== PA4933 – Transmembrane protein, Pseudomonas aeruginosa [Q9HUN1] ==

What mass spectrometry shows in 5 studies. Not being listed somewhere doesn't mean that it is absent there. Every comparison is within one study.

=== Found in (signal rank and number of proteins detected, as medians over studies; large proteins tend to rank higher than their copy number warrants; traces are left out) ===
* cultured cells (Pseudomonas aeruginosa with Pseudomonas phage phiKZ): no. 1500 of 2700 (1 study)
* cultured cells (Pseudomonas aeruginosa with Pseudomonas phage WCHPA-P1): no. 1800 of 3400 (1 study)
* cultured cells: no. 2700 of 4100 (1 study)

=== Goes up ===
* Pseudomonas aeruginosa clinical isolate LESB58 grown in cation-adjusted Mueller-Hinton broth | carbenicillin (4 h) vs untreated 4 h control | 2.1× (n=4)

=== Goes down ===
* Pseudomonas aeruginosa PAO1 cells | 10 µM D3 vs DMSO | 1.8× (n=4)